Title: Mus musculus Gcsh, Glycine cleavage system H protein, mitochondrial

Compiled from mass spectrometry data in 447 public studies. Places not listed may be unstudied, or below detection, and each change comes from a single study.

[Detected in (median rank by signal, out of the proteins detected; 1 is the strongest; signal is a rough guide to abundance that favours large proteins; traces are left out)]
  cardiomyocytes  no. 670 of 5500 (3 studies, 290 to 1700)
  gonadal white adipocytes  no. 790 of 7600 (1 study)
  calvarial osteoblasts  no. 710 of 4800 (1 study)
  renal proximal tubule cells  no. 480 of 2000 (1 study)
  morula  no. 540 of 2400 (4 studies, 280 to 2300)
  ovary  no. 990 of 7900 (1 study)
  astrocytes  no. 980 of 6800 (2 studies, 580 to 1400)
  brown adipose tissue  no. 780 of 4300 (11 studies, middle half 480 to 1500)
  right ventricle  no. 850 of 4800 (4 studies, 730 to 2200)
  intestinal epithelial cells  no. 1100 of 7300 (1 study)
  pluripotent stem cells  no. 1000 of 7000 (1 study)
  brain endothelial cells  no. 940 of 4900 (2 studies, 930 to 940)
  retinal progenitor cells  no. 980 of 4700 (1 study)
  ML-1 cells  no. 1200 of 7000 (1 study)
  IMG microglial cells  no. 1300 of 7700 (2 studies, 860 to 1700)
  KPK cells  no. 890 of 3700 (1 study)
  left ventricle  no. 1000 of 4700 (6 studies, 790 to 2100)
  pancreatic cancer cells  no. 1300 of 7100 (1 study)
  liver  no. 1100 of 4800 (75 studies, middle half 710 to 1400)
  intestine  no. 1400 of 7600 (3 studies, 680 to 1500)
  kidney cortex  no. 700 of 1700 (1 study)
  oocytes and preimplantation embryos  no. 880 of 2600 (1 study)
  glomerulus  no. 1400 of 6300 (3 studies, 640 to 2400)
  embryonic stem cells  no. 1300 of 4900 (22 studies, middle half 1100 to 2500)
  C2C12 cells  no. 1400 of 6100 (2 studies, 990 to 1800)
  striatum  no. 1300 of 4700 (3 studies, 1200 to 2500)
  KP-1 cells  no. 1100 of 3600 (1 study)
  medial forebrain bundle  no. 730 of 1500 (1 study)
  blastocyst  no. 1200 of 4200 (3 studies, 480 to 2700)
  hepatoma cells  no. 1800 of 8600 (1 study)
  macrophages  no. 1400 of 5500 (2 studies, 920 to 1900)
  soleus muscle  no. 1000 of 2700 (5 studies, 660 to 1300)
  Y1 cells  no. 1200 of 3400 (1 study)
  gastrocnemius muscle  no. 1300 of 4100 (3 studies, 1100 to 1800)
  hepatocytes  no. 1500 of 5300 (4 studies, 400 to 3900)
  heart  no. 1200 of 3400 (24 studies, middle half 570 to 1600)
  spinal cord  no. 1200 of 3400 (4 studies, 340 to 1700)
  olfactory bulb  no. 1300 of 3600 (1 study)
  granulosa cells  no. 1200 of 3200 (1 study)
  8-cell embryo  no. 920 of 1900 (4 studies, 320 to 2400)
  quadriceps muscle  no. 1300 of 3700 (2 studies, 1100 to 1500)
  ventral mesencephalon  no. 810 of 1500 (1 study)
  Pfa1 cells  no. 1400 of 4100 (1 study)
  dorsal root ganglion  no. 2000 of 7900 (3 studies, 1600 to 3200)
  kidney tubules  no. 1800 of 6100 (2 studies, 1700 to 1800)
  hypothalamus  no. 1600 of 4800 (6 studies, 990 to 2500)
  mast cells  no. 1800 of 6600 (1 study)
  cortical GFP-negative cells  no. 1400 of 3900 (2 studies, 1200 to 1700)
  skeletal muscle  no. 1400 of 3700 (10 studies, middle half 1000 to 1600)
  ventral tegmental area  no. 1300 of 3200 (1 study)
  GT1-7 cells  no. 1400 of 3700 (1 study)
  subcutaneous white adipose tissue  no. 2000 of 6900 (2 studies, 1800 to 2100)
  reprogrammed hepatocytes  no. 1500 of 3800 (1 study)
  embryonic fibroblasts  no. 1900 of 6400 (17 studies, middle half 1400 to 2800)
  cortical neurons  no. 1800 of 5500 (3 studies, 1700 to 3300)
  sperm  no. 1600 of 4200 (3 studies, 500 to 1600)
  stomach  no. 2200 of 8000 (2 studies, 1900 to 2500)
  kidney  no. 1700 of 4600 (23 studies, middle half 1200 to 2300)
  BV-2 cells  no. 1900 of 6200 (3 studies, 1700 to 2300)
  rectus femoris muscle  no. 1300 of 2700 (1 study)
  Hepa 1-6 cells  no. 1700 of 4500 (1 study)
  lung fibroblasts  no. 2200 of 7100 (1 study)
  frontal cortex  no. 1400 of 2800 (2 studies, 860 to 1900)
  cerebellum  no. 1500 of 3400 (5 studies, 880 to 2000)
  neural retina  no. 2100 of 6200 (2 studies, 2000 to 2300)
  brainstem  no. 1500 of 3300 (1 study)
  RAW264.7 cells  no. 1900 of 5100 (4 studies, 1500 to 2600)
  nucleus accumbens  no. 1600 of 3400 (2 studies, 790 to 2400)
  kidney glomerulus  no. 2500 of 8800 (1 study)
  osteoclasts  no. 1600 of 3400 (1 study)
  cortex  no. 1600 of 3400 (2 studies, 1100 to 2000)
  small intestine  no. 2300 of 6900 (1 study)
  testis  no. 2200 of 6200 (6 studies, 1500 to 2600)
  CGR8 cells  no. 2100 of 6000 (1 study)
  Hoxb8 progenitor cells  no. 1900 of 4800 (1 study)
  sciatic nerve  no. 2200 of 6400 (5 studies, 1200 to 3200)
  Purkinje cells  no. 1400 of 2600 (1 study)
  immortalized bone marrow-derived macrophages  no. 1700 of 3500 (3 studies, 1400 to 1800)
  adipose tissue  no. 2300 of 6500 (1 study)
  bone marrow-derived macrophages  no. 2200 of 6200 (8 studies, middle half 2000 to 2500)
  intestinal organoids  no. 1900 of 4400 (2 studies, 1800 to 1900)
  thalamus  no. 2000 of 5200 (2 studies, 790 to 3300)
  heart left ventricle  no. 1800 of 4200 (3 studies, 1500 to 3000)
  corpus callosum  no. 2000 of 5100 (2 studies, 750 to 3300)
  pulmonary artery smooth muscle cells  no. 1400 of 2200 (1 study)
  epididymal white adipose tissue  no. 2000 of 4800 (5 studies, 1300 to 2300)
  Hoxb8-derived macrophages  no. 2100 of 5100 (2 studies, 540 to 3600)
  hippocampal CA pyramidal cell layer  no. 1800 of 3800 (1 study)
  Neuro-2a cells  no. 2500 of 7200 (2 studies, 1800 to 3200)
  3T3-L1 adipocytes  no. 1600 of 3000 (1 study)
  urine  no. 1300 of 2000 (1 study)
  MPC3 cells  no. 1500 of 2500 (1 study)
  spinal cord stem cell cultures  no. 2600 of 7700 (1 study)
  lens fiber cells  no. 1400 of 2300 (1 study)
  retina  no. 1600 of 3000 (3 studies, 1100 to 2600)
  RIL-175 cells  no. 1300 of 1900 (1 study)
  microglia  no. 2500 of 6100 (4 studies, 1100 to 2700)
  J774A.1 cells  no. 2500 of 5900 (1 study)
  primary myoblasts  no. 2300 of 5000 (2 studies)
  thymus  no. 2900 of 8000 (1 study)
  dentate gyrus granule cell layer  no. 2000 of 3700 (1 study)
  4-cell embryo  no. 1800 of 3100 (2 studies, 470 to 3200)
  Ba/F3 cells  no. 1800 of 2900 (1 study)
  brain  no. 2200 of 4400 (25 studies, middle half 1600 to 3200)
  T cells  no. 2900 of 7400 (1 study)
  neural stem cells  no. 2600 of 6000 (2 studies, 1800 to 3400)
  bEnd.3 cells  no. 2500 of 5600 (1 study)
  lung  no. 2900 of 7300 (6 studies, 1800 to 3500)
  pancreas  no. 2900 of 7400 (2 studies, 2400 to 3400)
  muscle  no. 2000 of 3500 (2 studies)
  hippocampus  no. 2300 of 4500 (25 studies, middle half 1400 to 2900)
  neocortex  no. 2500 of 5100 (1 study)
  pancreatic islets  no. 3200 of 8400 (3 studies, 3100 to 3700)
  muscle satellite cells  no. 1800 of 2700 (1 study)
  visceral adipose tissue  no. 2700 of 6300 (2 studies, 2600 to 2800)
  colon  no. 3300 of 8800 (3 studies, 2200 to 3900)
  CD4+ T cells  no. 2700 of 6100 (3 studies, 2500 to 3800)
  cerebral cortex  no. 2900 of 6600 (7 studies, 1400 to 4700)
  cortico-hippocampal neurons  no. 2200 of 3800 (1 study)
  embryonic cerebral cortex  no. 2800 of 6200 (2 studies)
  somites  no. 3100 of 7500 (1 study)
  colon epithelial cells  no. 2500 of 4700 (3 studies, 1700 to 3200)
  fibroblasts  no. 2900 of 6400 (2 studies, 2300 to 3500)
  preCFU-E bone marrow progenitors  no. 2400 of 4400 (1 study)
  N9 microglia  no. 2900 of 6300 (1 study)
  anterior presomitic mesoderm  no. 3300 of 7500 (1 study)
  bone marrow-derived dendritic cells  no. 2200 of 3200 (1 study)
  spermatogonia  no. 3000 of 5900 (2 studies, 2600 to 3400)
  full-grown oocytes  no. 2300 of 3400 (1 study)
  preMegE bone marrow progenitors  no. 2600 of 4200 (1 study)
  peritoneal macrophages  no. 3300 of 6800 (1 study)
  NIH-3T3 cells  no. 3000 of 5300 (4 studies, 840 to 3500)
  gastruloids  no. 3000 of 5000 (1 study)
  posterior presomitic mesoderm  no. 3600 of 7400 (1 study)
  liver sinusoidal endothelial cells  no. 3400 of 6500 (1 study)
  iKras PDAC cells  no. 3000 of 5100 (1 study)
  Th2 cells  no. 3600 of 7200 (1 study)
  round spermatids  no. 3300 of 6100 (2 studies, 2400 to 4200)
  prefrontal cortex  no. 3400 of 6200 (3 studies, 1300 to 4000)
  skin fibroblasts  no. 3100 of 5400 (1 study)
  cortical astrocytes  no. 3500 of 6500 (1 study)
  subcutaneous adipose tissue  no. 3400 of 6200 (2 studies, 2600 to 4300)
  spleen  no. 4000 of 8300 (3 studies, 3700 to 5500)
  NSC-34 cells  no. 3500 of 6300 (1 study)
  blood progenitor cells  no. 4000 of 8300 (1 study)
  mIMCD-3 cells  no. 3000 of 4700 (1 study)
  AML12 cells  no. 3400 of 5800 (2 studies, 2700 to 4100)
  cecum  no. 2900 of 4200 (1 study)
  E0771 cells  no. 3500 of 6000 (1 study)
  hippocampal neurons  no. 3900 of 7300 (2 studies, 2900 to 5000)
  CD8+ T cells  no. 3900 of 7400 (6 studies, 2200 to 4900)
  cytotoxic T cells  no. 3600 of 6000 (3 studies, 3300 to 3700)
  preosteoclasts  no. 3600 of 5600 (1 study)
  activated splenocytes  no. 3500 of 5000 (1 study)
  splenic red pulp macrophages  no. 4000 of 6400 (1 study)
  spinal cord neural stem cells  no. 3700 of 5400 (1 study)
  spermatocytes  no. 4200 of 7000 (1 study)
  embryo  no. 4000 of 5700 (1 study)
  γδT17 cells  no. 4200 of 6100 (1 study)

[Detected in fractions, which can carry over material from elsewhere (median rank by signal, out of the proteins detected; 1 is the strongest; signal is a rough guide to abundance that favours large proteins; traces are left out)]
  brain, peptide fraction (molecular weight cut-off filtrate)  no. 50 of 630 (1 study)
  primary hepatocytes, culture medium  no. 310 of 2900 (1 study)
  liver, mitochondria  no. 280 of 2000 (3 studies, 210 to 430)
  gonadal white adipocytes, culture medium  no. 550 of 6900 (1 study)
  heart, mitochondria  no. 350 of 1300 (1 study)
  kidney, mitochondria  no. 430 of 1600 (1 study)
  small intestinal epithelial cells, membranes  no. 910 of 6400 (1 study)
  liver, cytoplasm  no. 1100 of 6600 (1 study)
  hippocampus, synaptic membranes  no. 840 of 2900 (1 study)
  hippocampus, synaptosomes  no. 1000 of 3700 (2 studies, 640 to 1400)
  embryonic stem cells, nucleus  no. 1100 of 4200 (1 study)
  liver, membranes  no. 1000 of 3500 (1 study)
  brown adipose tissue, mitochondria  no. 1300 of 4300 (1 study)
  bone marrow, membranes  no. 2400 of 8500 (1 study)

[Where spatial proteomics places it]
  mitochondrion  cortical neurons, primary neurons, liver, E14TG2a cells

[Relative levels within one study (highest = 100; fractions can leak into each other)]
  liver mitochondria 100, kidney mitochondria 60, brown adipose tissue mitochondria 43, heart mitochondria 24
  right ventricle 100, left ventricle 82, left atrium 28, right atrium 17
  kidney 100, lung 9, spleen 4, thymus 3
  8-cell embryo 100, morula 97, blastocyst 94, 4-cell embryo 51, down to MII oocytes 23
  BV-2 cells 100, microglia 10
  dorsal spinal cord 100, dorsal root ganglion 54, sciatic nerve 37, paw skin 15
  fractions of 4T1 cells: motile vesicles 100, blebbisomes 17, 2800 g pellet 4, large extracellular vesicles 1

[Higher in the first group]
  mouse oocytes and preimplantation embryos; 8-cell embryo vs 4-cell embryo: 1.8-fold (n=3)
  primary B cells from mouse lymph nodes; activated vs naive: 6.4-fold (n=3)
  B cells purified from lymph nodes of adult C57BL/6 mice; anti-CD40 (40 h) vs naive: quantified only in CD40 (n=3)
  B cells purified from lymph nodes of adult C57BL/6 mice; anti-CD40 + IL-4 (40 h) vs naive: quantified only in CD40 + IL-4 (n=3)
  B cells purified from lymph nodes of adult C57BL/6 mice; anti-IgM (40 h) vs naive: quantified only in IgM (n=3)
  B cells purified from lymph nodes of adult C57BL/6 mice; anti-IgM + anti-CD40 (40 h) vs naive: quantified only in IgM + CD40 (n=3); this study has 2 more such comparisons
  blastocysts from C57BL/6J female x PWK/PhJ male mice, cultured in vitro from 8-cell embryos vs full-grown oocytes of C57BL/6J female mice; blastocyst vs full-grown oocyte: 6.6-fold (n=2)
  bone marrow-derived macrophages from mice; LPS (24 h) vs untreated, wild type: quantified only in WT LPS 24h (n=3)
  bone marrow-derived macrophages from mice; LPS (48 h) vs untreated, wild type: quantified only in WT LPS 48h (n=3)
  brain of C57BL/6J mice; 4 weeks vs 1 week of age: 2-fold (n=9)
  brown adipose tissue of mice; 12 weeks high-fat diet vs chow diet, in wild type: 1.5-fold (n=4)
  mouse C3H10T1/2 cells; Acly shRNA knockdown vs control: 1.9-fold (n=3)
  primary CD4+ T cells from mice transduced with an empty vector; CD3/CD28 activation for 24 h vs non-stimulated, empty vector: 1.6-fold (n=4)
  primary CD4+ T cells from mice transduced with an empty vector; CD3/CD28 activation for 48 h vs non-stimulated, empty vector: 1.8-fold (n=4)
  gastrocnemius muscle of adult male mice; COX10 knockout vs wild type: 2.5-fold (n=3)
  inguinal white adipose tissue of adult male C57BL/6J mice; high-fat diet-induced obesity vs chow-fed control: 4.2-fold (n=5)
  kidney of C57BL/6J mice; 4 weeks vs 1 week of age: 2.1-fold (n=10)
  neural stem cells differentiated in culture from mouse E14 embryonic stem cells; Mettl9 knockout vs wild type: 1.7-fold (n=3)
  mouse NIH-3T3 fibroblasts; valinomycin with oleic acid vs valinomycin alone: quantified only in Valinomycin + oleic acid (n=3)
  sorted male germ cells from mouse testis; zygotene vs leptotene spermatocytes: 3.9-fold (n=3)
  subcutaneous white adipose tissue of male C57BL/6J mice; cold (5 °C) vs thermoneutral (30 °C), 3 weeks: 2.7-fold (n=5)

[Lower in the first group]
  3T3-L1 adipocytes differentiated in culture; Lactobacillus reuteri lysate vs untreated, day 8 of differentiation: 1.6-fold (n=4)
  splenic follicular B cells from mice, sorted and activated in culture with anti-IgM and IL-4 for 24 h; Myc knockout vs control: 1.7-fold (n=3)
  primary B cells from mouse lymph nodes; MYCi361 vs untreated, both activated: 2.5-fold (n=3)
  crude mitochondrial fraction from brown adipose tissue of adult mice; cold (6 °C) for 7 days vs thermoneutrality (30 °C): 2.5-fold (n=3)
  cerebellum of adult mice; insulin glargine vs vehicle, in Atm knockout: 1.7-fold (n=3)
  EpCAM+ colonic epithelial cells sorted from distal colon of C57BL/6 mice; wild-type C. rodentium-attached cells (6 dpi) vs uninfected: 1.4-fold (n=3)
  in vitro activated cytotoxic T lymphocytes from mouse, maintained in IL-2; Usp30 knockout vs wild type, IL-2 maintained: 5.1-fold (n=4)
  in vitro activated cytotoxic T lymphocytes from mouse, maintained in IL-2; Usp30 knockout vs wild type, both restimulated with anti-CD3 for 4.5 h: 3.6-fold (n=4)
  in vitro activated cytotoxic T lymphocytes from mouse, maintained in IL-2; Usp30 knockout vs wild type, both restimulated with anti-CD3 for 4.5 h plus cycloheximide: 3.7-fold (n=4)
  medium conditioned for 24 h by gonadal white adipose tissue adipocytes from high-fat-diet-fed mice; medium from Atg7 knockout adipocytes vs medium from wild type adipocytes, both on high-fat diet: 2.3-fold (n=4)
  hearts of 26-day-old Bud23 fl/fl mice; Bud23 knockout (Mck-Cre) vs Cre-negative littermate control: 1.5-fold (n=3)
  neutrophils differentiated from mouse Hoxb8 cells for 4 days vs mouse Hoxb8 cell-derived progenitors, before differentiation; day 4 neutrophils vs day 0 progenitors, control cells: quantified only in d0 control (n=3)
  kidney of adult mice; unilateral ureteral obstruction vs sham operation: quantified only in Sham (n=5)
  liver of mice; CDAHFD vs regular chow: 1.7-fold (n=6)
  cytoplasmic fraction of livers from 3-month-old C57BL/6 mice; hepatocyte-specific Atg7 knockout vs control: 1.6-fold
  cytoplasmic fraction of livers from 3-month-old C57BL/6 mice; hepatocyte Atg7 knockout with p62 S351A vs control: 1.5-fold
  liver of adult male mice; fast food-mimicking diet vs low-fat diet, both at 22 °C for 24 weeks: 1.6-fold (n=6)
  CD11b-positive microglia isolated from cerebrum of mice; APP NL-G-F knock-in vs wild type, 12 months old: 1.6-fold (n=3)
  oocytes isolated from mouse ovaries; postnatal day 15 vs day 10: 2-fold (n=6)
  pancreas of mice; cerulein-induced acute pancreatitis vs sham: 1.9-fold (n=6)
  primary hepatocytes isolated from liver of adult male C57BL/6NTac mice and 2D-cultured vs liver of adult male C57BL/6NTac mice; 24 h 2D culture of primary hepatocytes vs whole liver: 1.5-fold (n=8)
  sorted male germ cells from mouse testis; early pachytene vs zygotene spermatocytes: 1.7-fold (n=3)

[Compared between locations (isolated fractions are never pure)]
  extracellular vesicles from mouse 4T1 breast cancer cells; MoVes vs large EVs: 73-fold higher (n=3)
  Mus musculus synaptic membranes; cerebellum vs hippocampus, males: 1.7-fold lower (n=4)
  Mus musculus; GFP-positive interneurons vs GFP-negative cells, both sham: 2.7-fold lower (n=6)
  Mus musculus; dorsal spinal cord vs dorsal root ganglia: 1.9-fold higher (n=6)
  Mus musculus mitochondria; heart vs brown adipose tissue: 1.6-fold lower (n=5)
  heart tissue of mice; left atrium vs left ventricle: 2.9-fold lower (n=3)
  Mus musculus; Lgr5-high cells vs Lgr5-low cells: 2.8-fold higher (n=12)
  Mus musculus mitochondria; liver vs heart: 4-fold higher (n=5)
  Mus musculus; lung vs kidney: 13-fold lower (n=3)
  heart tissue of mice; right atrium vs right ventricle: 5.2-fold lower (n=3)